Title: Proteins in culture supernatants of Clostridium cellulovorans 743B grown on different carbon sources [1-454 of 909]

Clostridium cellulovorans is an anaerobic bacterium that degrades cellulose and hemicellulose using cellulosomes. These are multienzyme complexes built on a scaffolding protein whose cohesin modules bind dockerin-carrying glycoside hydrolases. Culture medium was collected from cells grown on glucose, cellulose, xylan or galactomannan at different growth phases. The samples are combined here to show the proteins released from the cells.

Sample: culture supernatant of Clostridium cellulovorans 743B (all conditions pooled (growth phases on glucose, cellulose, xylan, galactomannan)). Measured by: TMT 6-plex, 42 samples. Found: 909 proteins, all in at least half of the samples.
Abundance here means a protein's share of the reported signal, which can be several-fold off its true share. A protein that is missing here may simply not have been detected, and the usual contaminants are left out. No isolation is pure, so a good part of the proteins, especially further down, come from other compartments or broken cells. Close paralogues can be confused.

1. 302578508 (cellulosome anchoring protein cohesin region)	3.9%
2. 302577543 (formate acetyltransferase)	2.4%
3. 302577416 (pyruvate ferredoxin/flavodoxin oxidoreductase)	2.2%
4. 302576478 (glyceraldehyde-3-phosphate dehydrogenase, type I)	2.1%
5. 302578507 (glycoside hydrolase family 48)	1.6%
6. 302578736 (acetyl-CoA acetyltransferase)	1.6%
7. 302578505 (glycoside hydrolase family 9)	1.5%
8. 302579026 (Cellulase)	1.3%
9. 302577026 (Glu/Leu/Phe/Val dehydrogenase)	1.3%
10. 302578645 (chaperonin GroEL)	1.2%
11. 302578084 (flagellin domain protein)	1.1%
12. 302577917 (hypothetical protein Clocel_2188)	1%
13. 302579394 (translation elongation factor G)	0.88%
14. 302579407 (translation elongation factor Tu)	0.87%
15. 302576147 (Rubrerythrin)	0.83%
16. 302576159 (glycosyltransferase 36)	0.78%
17. 302576042 (hypothetical protein Clocel_0272)	0.76%
18. 302578652 (3-hydroxyacyl-CoA dehydrogenase NAD-binding)	0.76%
19. 302577358 (glycoside hydrolase family 9)	0.75%
20. 302576479 (Phosphoglycerate kinase)	0.75%
21. 302576105 (phospho-2-dehydro-3-deoxyheptonate aldolase)	0.73%
22. 302578583 (glycoside hydrolase family 10)	0.7%
23. 302577066 (ketol-acid reductoisomerase)	0.69%
24. 302576480 (triosephosphate isomerase)	0.67%
25. 302575815 (extracellular solute-binding protein family 1)	0.66%
26. 302577301 (trigger factor)	0.66%
27. 302578534 (Hemolysin-type calcium-binding region)	0.64%
28. 302579527 (glutamine synthetase catalytic region)	0.63%
29. 302577157 (chaperone protein DnaK)	0.61%
30. 302576955 (Ig domain protein group 2 domain protein)	0.6%
31. 302578533 (calcium binding hemolysin protein, putative)	0.6%
32. 302577507 (translation elongation factor Ts)	0.57%
33. 302578654 (Electron transfer flavoprotein alpha/beta-subunit)	0.57%
34. 302576273 (Heat shock protein Hsp90-like)	0.53%
35. 302577760 (phosphoserine aminotransferase)	0.51%
36. 302576314 (fructose-1,6-bisphosphate aldolase, class II)	0.51%
37. 302578506 (glycoside hydrolase family 9)	0.49%
38. 302575885 (NLP/P60 protein)	0.47%
39. 302577105 (Glucose-6-phosphate isomerase)	0.46%
40. 302576157 (pyruvate kinase)	0.45%
41. 302577063 (3-isopropylmalate dehydrogenase)	0.45%
42. 302579475 (iron-containing alcohol dehydrogenase)	0.44%
43. 302577916 (hypothetical protein Clocel_2187)	0.43%
44. 302579333 (phosphate butyryltransferase)	0.43%
45. 302578170 (Isocitrate dehydrogenase (NAD(+)))	0.43%
46. 302579402 (ribosomal protein L1)	0.42%
47. 302579768 (Dockerin type 1)	0.41%
48. 302579802 (Rubrerythrin)	0.41%
49. 302578653 (Electron transfer flavoprotein alpha/beta-subunit)	0.41%
50. 302576101 (chorismate mutase)	0.41%
51. 302578565 (6-phospho-beta-glucosidase)	0.41%
52. 302577357 (Pectate lyase/Amb allergen)	0.41%
53. 302578502 (Dockerin type 1)	0.38%
54. 302578302 (Dockerin type 1)	0.38%
55. 302577851 (phosphoglucomutase/phosphomannomutase alpha/beta/alpha domain I)	0.38%
56. 302578790 (hypothetical protein Clocel_3112)	0.37%
57. 302576349 (xylose isomerase)	0.37%
58. 302579438 (lysyl-tRNA synthetase)	0.37%
59. 302577195 (pyruvate, phosphate dikinase)	0.36%
60. 302579344 (phosphoenolpyruvate-protein phosphotransferase)	0.36%
61. 302577099 (extracellular solute-binding protein family 5)	0.36%
62. 302578556 (threonine synthase)	0.35%
63. 302576378 (glycoside hydrolase family 5)	0.35%
64. 302578655 (acyl-CoA dehydrogenase domain-containing protein)	0.35%
65. 302577217 (glycoside hydrolase family 9)	0.34%
66. 302575809 (glycosyltransferase 36)	0.34%
67. 302579460 (PpiC-type peptidyl-prolyl cis-trans isomerase)	0.34%
68. 302576117 (isoleucyl-tRNA synthetase)	0.34%
69. 302577714 (aspartate-semialdehyde dehydrogenase)	0.33%
70. 302578875 (extracellular solute-binding protein family 1)	0.33%
71. 302576928 (Fibronectin type III domain protein)	0.32%
72. 302578297 (protein of unknown function DUF291)	0.32%
73. 302577067 (branched-chain amino acid aminotransferase)	0.31%
74. 302577781 (hypothetical protein Clocel_2050)	0.3%
75. 302576470 (basic membrane lipoprotein)	0.3%
76. 302579320 (Cellulase)	0.3%
77. 302579370 (adenylate kinase)	0.29%
78. 302577968 (hypothetical protein Clocel_2240)	0.28%
79. 302577526 (polyribonucleotide nucleotidyltransferase)	0.28%
80. 302576103 (3-phosphoshikimate 1-carboxyvinyltransferase)	0.28%
81. 302579398 (DNA-directed RNA polymerase, beta' subunit)	0.28%
82. 302577451 (Flagellar hook-length control protein-like, C-terminal domain)	0.28%
83. 302576102 (chorismate synthase)	0.27%
84. 302577749 (D-isomer specific 2-hydroxyacid dehydrogenase NAD-binding)	0.27%
85. 302578276 (glycoside hydrolase family 9)	0.27%
86. 302578558 (homoserine dehydrogenase)	0.27%
87. 302578419 (pyrroline-5-carboxylate reductase)	0.26%
88. 302578727 (ATP synthase F1, beta subunit)	0.26%
89. 302579362 (DNA-directed RNA polymerase, alpha subunit)	0.25%
90. 302578656 (Enoyl-CoA hydratase/isomerase)	0.25%
91. 302579455 (histone family protein DNA-binding protein)	0.25%
92. 302577713 (dihydrodipicolinate synthase)	0.25%
93. 302577846 (dTDP-4-dehydrorhamnose reductase)	0.25%
94. 302575781 (DNA polymerase III, beta subunit)	0.25%
95. 302579332 (butyrate kinase)	0.24%
96. 302575923 (Proteinase inhibitor I42, chagasin)	0.24%
97. 302578301 (LPXTG-motif cell wall anchor domain protein)	0.24%
98. 302578670 (dipeptidase)	0.23%
99. 302577398 (flavodoxin/nitric oxide synthase)	0.23%
100. 302578867 (Dockerin type 1)	0.23%
101. 302576481 (phosphoglycerate mutase, 2,3-bisphosphoglycerate-independent)	0.23%
102. 302578789 (glycoside hydrolase family 5)	0.23%
103. 302578854 (Leucyl aminopeptidase)	0.22%
104. 302578855 (M6 family metalloprotease domain protein)	0.22%
105. 302577064 (dihydroxy-acid dehydratase)	0.22%
106. 302578621 (Putitive phosphate transport regulator)	0.22%
107. 302579340 (thioredoxin)	0.22%
108. 302578444 (beta-lactamase-inhibitor protein BLIP)	0.22%
109. 302579379 (50S ribosomal protein L5)	0.22%
110. 302579529 (protein of unknown function DUF520)	0.21%
111. 302579412 (prolyl-tRNA synthetase)	0.21%
112. 302579492 (pectate lyase)	0.21%
113. 302578850 (Ig domain protein group 2 domain protein)	0.21%
114. 302579803 (desulfoferrodoxin)	0.21%
115. 302578713 (preprotein translocase, SecA subunit)	0.21%
116. 302575983 (Pectinesterase)	0.21%
117. 302578161 (LPXTG-motif cell wall anchor domain protein)	0.2%
118. 302579423 (Rfamily protein)	0.2%
119. 302578737 (UDP-N-acetylglucosamine 2-epimerase)	0.2%
120. 302578426 (glycoside hydrolase family 9)	0.2%
121. 302577517 (NusA antitermination factor)	0.2%
122. 302579979 (SEC-C motif domain protein)	0.2%
123. 302577452 (flagellar hook capping protein)	0.2%
124. 302579391 (50S ribosomal protein L3)	0.19%
125. 302577242 (lactaldehyde reductase)	0.19%
126. 302578429 (endoribonuclease L-PSP)	0.19%
127. 302579401 (ribosomal protein L10)	0.19%
128. 302576437 (methyl-accepting chemotaxis sensory transducer)	0.19%
129. 302575886 (transcriptional regulator, AbrB family)	0.19%
130. 302575896 (PpiC-type peptidyl-prolyl cis-trans isomerase)	0.19%
131. 302578702 (dTDP-glucose 4,6-dehydratase)	0.19%
132. 302578760 (CTP synthase)	0.19%
133. 302578425 (aspartate kinase)	0.19%
134. 302579442 (Formate--tetrahydrofolate ligase)	0.18%
135. 302576879 (LPXTG-motif cell wall anchor domain protein)	0.18%
136. 302579363 (ribosomal protein S4)	0.18%
137. 302579399 (DNA-directed RNA polymerase, beta subunit)	0.18%
138. 302577053 (argininosuccinate synthase)	0.18%
139. 302577047 (LPXTG-motif cell wall anchor domain protein)	0.18%
140. 302578872 (N-acylglucosamine 2-epimerase)	0.18%
141. 302579376 (ribosomal protein L6)	0.17%
142. 302579082 (glutamyl-tRNA synthetase)	0.17%
143. 302577146 (aconitate hydratase domain-containing protein)	0.17%
144. 302577520 (translation initiation factor IF-2)	0.17%
145. 302577652 (peptidase M24)	0.17%
146. 302576832 (Dinitrogenase iron-molybdenum cofactor biosynthesis protein)	0.17%
147. 302579400 (ribosomal protein L7/L12)	0.17%
148. 302577054 (argininosuccinate lyase)	0.17%
149. 302579753 (Extracellular ligand-binding receptor)	0.17%
150. 302577853 (Peptidase M16C associated domain protein)	0.17%
151. 302577509 (ribosome recycling factor)	0.16%
152. 302577506 (ribosomal protein S2)	0.16%
153. 302578718 (S-adenosylmethionine synthetase)	0.16%
154. 302577689 (valyl-tRNA synthetase)	0.16%
155. 302576041 (methionyl-tRNA synthetase)	0.16%
156. 302577440 (flagellar hook-associated 2 domain-containing protein)	0.16%
157. 302579389 (Ribosomal protein L25/L23)	0.16%
158. 302579747 (hydrogenase, Fe-only)	0.16%
159. 302578353 (Glutamate synthase (ferredoxin))	0.16%
160. 302578871 (glycosidase related protein)	0.15%
161. 302578963 (leucyl-tRNA synthetase)	0.15%
162. 302578739 (uracil phosphoribosyltransferase)	0.15%
163. 302578646 (Chaperonin Cpn10)	0.15%
164. 302578918 (peptidase domain protein)	0.15%
165. 302577663 (protein of unknown function DUF322)	0.15%
166. 302578870 (glycosidase related protein)	0.15%
167. 302576664 (peptidase domain protein)	0.14%
168. 302577454 (fagellar hook-basal body protein)	0.14%
169. 302576736 (Kelch repeat type 1-containing protein)	0.14%
170. 302579532 (asparaginyl-tRNA synthetase)	0.14%
171. 302579377 (ribosomal protein S8)	0.14%
172. 302579439 (transcription elongation factor GreA)	0.14%
173. 302579578 (histidinol dehydrogenase)	0.14%
174. 302577327 (hypothetical protein Clocel_1592)	0.14%
175. 302577012 (Transketolase central region)	0.14%
176. 302577302 (ATP-dependent Clp protease, proteolytic subunit ClpP)	0.14%
177. 302577978 (Mannitol dehydrogenase domain)	0.14%
178. 302577011 (Transketolase domain-containing protein)	0.14%
179. 302578503 (glycoside hydrolase family 9)	0.14%
180. 302578166 (Hemolysin-type calcium-binding region)	0.14%
181. 302577430 (CheC, inhibitor of MCP methylation / FliN fusion protein)	0.13%
182. 302579390 (ribosomal protein L4/L1e)	0.13%
183. 302577128 (hypothetical protein Clocel_1387)	0.13%
184. 302579759 (Ig domain protein group 2 domain protein)	0.13%
185. 302579403 (ribosomal protein L11)	0.13%
186. 302579395 (ribosomal protein S7)	0.13%
187. 302579361 (ribosomal protein L17)	0.13%
188. 302577156 (GrpE protein)	0.13%
189. 302576916 (Pectate lyase/Amb allergen)	0.13%
190. 302576122 (transcriptional regulator, LacI family)	0.13%
191. 302579763 (O-acetylhomoserine/O-acetylserine sulfhydrylase)	0.13%
192. 302578294 (ABC-type sugar transport system periplasmic component-like protein)	0.13%
193. 302579880 (carbon-monoxide dehydrogenase, catalytic subunit)	0.13%
194. 302578298 (aconitate hydratase domain-containing protein)	0.13%
195. 302577166 (Ig domain protein group 2 domain protein)	0.13%
196. 302578703 (glucose-1-phosphate thymidylyltransferase)	0.12%
197. 302576894 (glycoside hydrolase family 5)	0.12%
198. 302576350 (transaldolase)	0.12%
199. 302575925 (Ig domain protein group 2 domain protein)	0.12%
200. 302579364 (30S ribosomal protein S11)	0.12%
201. 302577885 (2-isopropylmalate synthase)	0.12%
202. 302579365 (30S ribosomal protein S13)	0.12%
203. 302579374 (ribosomal protein S5)	0.12%
204. 302578095 (NAD-dependent epimerase/dehydratase)	0.12%
205. 302578992 (glutaminyl-tRNA synthetase)	0.12%
206. 302578755 (Ig domain protein group 2 domain protein)	0.12%
207. 302575852 (1-phosphofructokinase)	0.12%
208. 302576429 (tyrosyl-tRNA synthetase)	0.12%
209. 302577976 (Glucuronate isomerase)	0.12%
210. 302577789 (Phosphotransferase system, phosphocarrier protein HPr)	0.12%
211. 302577712 (dihydrodipicolinate reductase)	0.12%
212. 302577433 (flagellar hook-associated protein FlgK)	0.12%
213. 302579388 (ribosomal protein L2)	0.12%
214. 302578299 (homoaconitate hydratase family protein)	0.12%
215. 302580012 (ribosomal protein S6)	0.12%
216. 302577736 (threonyl-tRNA synthetase)	0.12%
217. 302578275 (Dockerin type 1)	0.11%
218. 302577988 (short-chain dehydrogenase/reductase SDR)	0.11%
219. 302576893 (phosphoenolpyruvate carboxylase)	0.11%
220. 302578916 (glycoside hydrolase family 5)	0.11%
221. 302579713 (6-phospho-beta-glucosidase)	0.11%
222. 302577420 (protein of unknown function DUF342)	0.11%
223. 302575825 (transcriptional regulator, AbrB family)	0.11%
224. 302579999 (adenylosuccinate synthetase)	0.11%
225. 302575922 (Proteinase inhibitor I42, chagasin)	0.11%
226. 302577616 (DAK2 domain fusion protein YloV)	0.11%
227. 302579385 (ribosomal protein S3)	0.11%
228. 302579392 (ribosomal protein S10)	0.11%
229. 302576161 (malic protein NAD-binding)	0.11%
230. 302579788 (3-oxoacyl-(acyl-carrier-protein) synthase 2)	0.11%
231. 302579960 (uridine phosphorylase)	0.11%
232. 302579575 (phosphoribosylformimino-5-aminoimidazole carboxamide ribotide isomerase)	0.11%
233. 302578856 (hypothetical protein Clocel_3182)	0.11%
234. 302579701 (ABC transporter related)	0.1%
235. 302577470 (fagellar hook-basal body protein)	0.1%
236. 302577425 (CheA signal transduction histidine kinase)	0.1%
237. 302577983 (glycosyl hydrolase family 88)	0.1%
238. 302577477 (deoxyribose-phosphate aldolase)	0.1%
239. 302577341 (diaminopimelate epimerase)	0.1%
240. 302579383 (ribosomal protein L29)	0.1%
241. 302579513 (ABC transporter related)	0.1%
242. 302578568 (cold-shock DNA-binding domain protein)	0.1%
243. 302577562 (alanyl-tRNA synthetase)	0.099%
244. 302577737 (translation initiation factor IF-3)	0.099%
245. 302579467 (SpoVG family protein)	0.099%
246. 302578794 (tRNA synthetase class II (D K and N))	0.099%
247. 302577754 (hypothetical protein Clocel_2023)	0.096%
248. 302576078 (Ig domain protein group 2 domain protein)	0.096%
249. 302579381 (ribosomal protein L14)	0.095%
250. 302579689 (protein of unknown function DUF534)	0.095%
251. 302577599 (YicC-like domain-containing protein)	0.095%
252. 302578579 (methionine synthase)	0.094%
253. 302578468 (arginyl-tRNA synthetase)	0.094%
254. 302575964 (acetyl-CoA acetyltransferase)	0.094%
255. 302578485 (Alpha-galactosidase)	0.093%
256. 302577965 (L-fucose isomerase-like)	0.093%
257. 302577639 (ribosomal protein L19)	0.092%
258. 302578651 (glutamate synthase (NADPH), homotetrameric)	0.092%
259. 302577303 (ATP-dependent Clp protease, ATP-binding subunit ClpX)	0.092%
260. 302576397 (protein of unknown function DUF214)	0.092%
261. 302578821 (uncharacterized conserved protein UCP033563)	0.091%
262. 302576296 (Peroxiredoxin)	0.091%
263. 302575792 (seryl-tRNA synthetase)	0.09%
264. 302575855 (chorismate synthase)	0.09%
265. 302578562 (hypothetical protein Clocel_2879)	0.09%
266. 302579375 (ribosomal protein L18)	0.089%
267. 302579855 (guanine-specific ribonuclease N1 and T1)	0.089%
268. 302576388 (Aldehyde Dehydrogenase)	0.088%
269. 302579496 (periplasmic binding protein/LacI transcriptional regulator)	0.087%
270. 302577767 (Aluminium resistance family protein)	0.087%
271. 302579386 (ribosomal protein L22)	0.086%
272. 302578866 (hypothetical protein Clocel_3192)	0.086%
273. 302578501 (glycoside hydrolase family 9)	0.085%
274. 302578437 (ribosomal protein L21)	0.085%
275. 302576321 (Alpha-galactosidase)	0.085%
276. 302578079 (DJ-1 family protein)	0.085%
277. 302577442 (flagellin domain protein)	0.085%
278. 302577548 (transcription elongation factor GreA)	0.084%
279. 302575888 (peptidase S1 and S6 chymotrypsin/Hap)	0.084%
280. 302578878 (lipolytic protein G-D-S-L family)	0.084%
281. 302576344 (hypothetical protein Clocel_0585)	0.084%
282. 302577137 (hypothetical protein Clocel_1396)	0.082%
283. 302578729 (ATP synthase F1, alpha subunit)	0.082%
284. 302577675 (sporulation transcriptional activator Spo0A)	0.082%
285. 302579959 (phosphopentomutase)	0.082%
286. 302579789 (3-oxoacyl-(acyl-carrier-protein) reductase)	0.082%
287. 302577473 (Inorganic diphosphatase)	0.081%
288. 302576762 (Dockerin type 1)	0.081%
289. 302577336 (band 7 protein)	0.08%
290. 302578381 (3-dehydroquinate synthase)	0.079%
291. 302576489 (enolase)	0.079%
292. 302575924 (Proteinase inhibitor I42, chagasin)	0.079%
293. 302577544 (pyruvate formate-lyase activating enzyme)	0.079%
294. 302578196 (response regulator receiver modulated CheW protein)	0.078%
295. 302579549 (protein of unknown function DUF1255)	0.078%
296. 302577887 (phenylalanyl-tRNA synthetase, beta subunit)	0.078%
297. 302580006 (ribosomal protein L9)	0.078%
298. 302578560 (hypothetical protein Clocel_2877)	0.078%
299. 302577803 (adenine phosphoribosyltransferase)	0.078%
300. 302576427 (zinc finger domain-containing protein)	0.077%
301. 302578599 (oligoendopeptidase F)	0.077%
302. 302577324 (extracellular solute-binding protein family 3)	0.077%
303. 302576926 (hypothetical protein Clocel_1182)	0.077%
304. 302578745 (peptide chain release factor 1)	0.077%
305. 302577125 (hypothetical protein Clocel_1384)	0.076%
306. 302577664 (NusB antitermination factor)	0.076%
307. 302579355 (ribosomal protein S9)	0.075%
308. 302576631 (pectate lyase/Amb allergen)	0.075%
309. 302576100 (Shikimate kinase)	0.073%
310. 302579436 (glycyl-tRNA synthetase)	0.073%
311. 302577623 (phosphate acetyltransferase)	0.073%
312. 302579867 (putative transcriptional regulator, GntR family)	0.072%
313. 302577665 (Methylenetetrahydrofolate dehydrogenase (NADP(+)))	0.071%
314. 302580011 (single-strand binding protein)	0.071%
315. 302577653 (translation elongation factor P)	0.071%
316. 302578449 (Penicillin-binding protein dimerization domain)	0.07%
317. 302578642 (inosine-5'-monophosphate dehydrogenase)	0.07%
318. 302577275 (RNA binding S1 domain protein)	0.07%
319. 302579459 (PpiC-type peptidyl-prolyl cis-trans isomerase)	0.07%
320. 302577496 (MTA/SAH nucleosidase)	0.068%
321. 302576351 (xylulokinase)	0.068%
322. 302576773 (cold-shock DNA-binding domain protein)	0.068%
323. 302577427 (response regulator receiver protein)	0.067%
324. 302576185 (putative GAF sensor protein)	0.067%
325. 302577831 (hypoxanthine phosphoribosyltransferase)	0.066%
326. 302578204 (pyridoxal-phosphate dependent TrpB-like enzyme)	0.066%
327. 302576466 (hypothetical protein Clocel_0707)	0.065%
328. 302579456 (MazG family protein)	0.065%
329. 302577270 (ribose-phosphate pyrophosphokinase)	0.065%
330. 302576104 (Prephenate dehydrogenase)	0.064%
331. 302577042 (phospho-2-dehydro-3-deoxyheptonate aldolase)	0.064%
332. 302577798 (histidyl-tRNA synthetase)	0.063%
333. 302578453 (cell shape determining protein, MreB/Mrl family)	0.063%
334. 302577933 (Porphobilinogen synthase)	0.063%
335. 302578363 (NLPA lipoprotein)	0.062%
336. 302576315 (carbonic anhydrase)	0.062%
337. 302575853 (PTS system, fructose subfamily, IIC subunit)	0.061%
338. 302578913 (nitroreductase)	0.061%
339. 302579477 (peptidase M15B and M15C DD-carboxypeptidase VanY/endolysin)	0.061%
340. 302579801 (putative sulfonate/nitrate transport system substrate-binding protein)	0.06%
341. 302578564 (phosphotransferase system lactose/cellobiose-specific IIB subunit)	0.06%
342. 302575811 (glycoside hydrolase family 31)	0.06%
343. 302578584 (phosphofructokinase)	0.059%
344. 302577751 (alpha-L-arabinofuranosidase domain protein)	0.059%
345. 302577392 (H+transporting two-sector ATPase alpha/beta subunit central region)	0.059%
346. 302577624 (acetate kinase)	0.059%
347. 302579380 (ribosomal protein L24)	0.059%
348. 302577558 (cysteine desulfurase NifS)	0.058%
349. 302579769 (hypothetical protein Clocel_4120)	0.058%
350. 302577199 (RNA polymerase, sigma 70 subunit, RpoD subfamily)	0.058%
351. 302576256 (dihydroxy-acid dehydratase)	0.058%
352. 302578171 (homocitrate synthase)	0.057%
353. 302576997 (L-arabinose isomerase)	0.057%
354. 302580029 (single-stranded nucleic acid binding R3H domain-containing protein)	0.057%
355. 302577183 (histidine triad (HIT) protein)	0.057%
356. 302578107 (glucosamine/fructose-6-phosphate aminotransferase, isomerizing)	0.056%
357. 302577439 (flagellar protein FliS)	0.056%
358. 302576323 (YD repeat-containing protein)	0.056%
359. 302578688 (glycoside hydrolase family 3 domain protein)	0.056%
360. 302579721 (Peptidoglycan glycosyltransferase)	0.056%
361. 302576548 (hypothetical protein Clocel_0790)	0.056%
362. 302577428 (CheW protein)	0.055%
363. 302576313 (hypothetical protein Clocel_0552)	0.054%
364. 302577806 (protein-export membrane protein SecD)	0.054%
365. 302578868 (mannose-6-phosphate isomerase, class I)	0.054%
366. 302579308 (Dockerin type 1)	0.054%
367. 302577791 (Stage V sporulation protein S)	0.054%
368. 302579470 (aminotransferase class I and II)	0.053%
369. 302576749 (SpoOM family protein)	0.053%
370. 302577537 (Glycine hydroxymethyltransferase)	0.053%
371. 302577431 (Anti-sigma-28 factor FlgM family protein)	0.053%
372. 302577471 (fagellar hook-basal body protein)	0.053%
373. 302577612 (ribulose-phosphate 3-epimerase)	0.053%
374. 302578879 (glycoside hydrolase family 2 sugar binding)	0.052%
375. 302577300 (hypothetical protein Clocel_1564)	0.052%
376. 302577161 (LPXTG-motif cell wall anchor domain protein)	0.051%
377. 302577739 (ribosomal protein L20)	0.051%
378. 302579567 (periplasmic binding protein)	0.051%
379. 302577150 (ribosomal protein S20)	0.051%
380. 302577710 (2,3,4,5-tetrahydropyridine-2,6-dicarboxylate N-acetyltransferase)	0.05%
381. 302579797 (nitroreductase)	0.05%
382. 302578041 (hypothetical protein Clocel_2334)	0.05%
383. 302577288 (HtrA2 peptidase)	0.05%
384. 302576311 (Bacteriocin class II, amylovorin-like)	0.05%
385. 302579669 (hypothetical protein Clocel_4018)	0.05%
386. 302578714 (sigma 54 modulation protein/ribosomal protein S30EA)	0.05%
387. 302579404 (NusG antitermination factor)	0.049%
388. 302575786 (DNA gyrase, A subunit)	0.049%
389. 302576686 (glycoside hydrolase family 9)	0.048%
390. 302576892 (heroin esterase)	0.047%
391. 302579418 (ATPase AAA-2 domain protein)	0.047%
392. 302578581 (Endonuclease/exonuclease/phosphatase)	0.047%
393. 302576272 (intracellular protease, PfpI family)	0.047%
394. 302579525 (Peptidylprolyl isomerase)	0.047%
395. 302578710 (Tex-like protein-like)	0.047%
396. 302577479 (GTP-binding protein YchF)	0.046%
397. 302579120 (Peptidase M23)	0.046%
398. 302579740 (galactokinase)	0.046%
399. 302576666 (purine nucleoside phosphorylase)	0.045%
400. 302577762 (RNA modification enzyme, MiaB family)	0.045%
401. 302579382 (30S ribosomal protein S17)	0.044%
402. 302577329 (transcriptional regulator, AsnC family)	0.044%
403. 302577852 (Orn/Lys/Arg decarboxylase major region)	0.044%
404. 302577421 (CheW protein)	0.043%
405. 302576075 (Aldose 1-epimerase)	0.043%
406. 302578740 (sugar-phosphate isomerase, RpiB/LacA/LacB family)	0.043%
407. 302578435 (ribosomal protein L27)	0.043%
408. 302579443 (ATP-dependent metalloprotease FtsH)	0.043%
409. 302578884 (diguanylate phosphodiesterase)	0.042%
410. 302577340 (oligoendopeptidase, pepF/M3 family)	0.042%
411. 302578463 (PTS system, glucose-specific IIBC subunit)	0.042%
412. 302576396 (cobalamin B12-binding domain protein)	0.042%
413. 302577568 (GTP-binding protein TypA)	0.042%
414. 302577403 (HPr kinase)	0.042%
415. 302579791 (enoyl-(acyl-carrier-protein) reductase II)	0.042%
416. 302579339 (FAD-dependent pyridine nucleotide-disulphide oxidoreductase)	0.042%
417. 302578378 (pyridoxine biosynthesis protein)	0.041%
418. 302576448 (putative threonyl-tRNA synthetase/uridine kinase)	0.041%
419. 302579541 (calcium-translocating P-type ATPase, PMCA-type)	0.041%
420. 302576398 (ABC transporter related)	0.041%
421. 302577215 (glycoside hydrolase family 9)	0.041%
422. 302579580 (histidyl-tRNA synthetase 2)	0.04%
423. 302577444 (flagellar basal-body rod protein FlgC)	0.04%
424. 302577126 (hypothetical protein Clocel_1385)	0.04%
425. 302576765 (Ig domain protein group 2 domain protein)	0.04%
426. 302577787 (adenylosuccinate lyase)	0.04%
427. 302579437 (hypothetical protein Clocel_3779)	0.04%
428. 302578094 (DegT/DnrJ/EryC1/StrS aminotransferase)	0.04%
429. 302576924 (hypothetical protein Clocel_1180)	0.04%
430. 302579384 (ribosomal protein L16)	0.039%
431. 302577615 (protein of unknown function DUF322)	0.039%
432. 302579738 (galactose-1-phosphate uridylyltransferase)	0.039%
433. 302579572 (phosphoribosyl-ATP diphosphatase)	0.039%
434. 302576999 (transaldolase)	0.038%
435. 302579356 (ribosomal protein L13)	0.038%
436. 302579450 (RNA binding S1 domain protein)	0.038%
437. 302578177 (cysteine synthase)	0.038%
438. 302578267 (lipolytic protein G-D-S-L family)	0.037%
439. 302579131 (hypothetical protein Clocel_3465)	0.037%
440. 302578791 (pectate lyase)	0.037%
441. 302577985 (2-dehydro-3-deoxyphosphogluconate aldolase/4-hydroxy-2-oxoglutarate aldolase)	0.037%
442. 302576423 (Cof-like hydrolase)	0.037%
443. 302578420 (nitrogen regulatory protein P-II)	0.037%
444. 302579696 (arginine biosynthesis bifunctional protein ArgJ)	0.037%
445. 302576492 (polysaccharide lyase family 9-like pectate lyase)	0.037%
446. 302577818 (protein of unknown function DUF711)	0.036%
447. 302577594 (ribosome-associated GTPase EngA)	0.036%
448. 302578430 (cell envelope-related transcriptional attenuator)	0.036%
449. 302577525 (ribosomal protein S15)	0.036%
450. 302576852 (cysteinyl-tRNA synthetase)	0.036%
451. 302577062 (2-isopropylmalate synthase/homocitrate synthase family protein)	0.036%
452. 302579792 (phosphopantetheine-binding)	0.036%
453. 302579373 (ribosomal protein L30)	0.036%
454. 302576329 (cellulosome anchoring protein cohesin region)	0.035%

The cohesin-containing scaffolding protein heads the list. Several cellulosomal glycoside hydrolases are also abundant, including families 48, 9 and 10 and a cellulase, along with a dockerin-bearing protein. Many cytoplasmic proteins also rank high, such as pyruvate formate-lyase, glycolytic enzymes, chaperones and elongation factors. This suggests that part of the supernatant protein comes from lysed cells rather than secretion.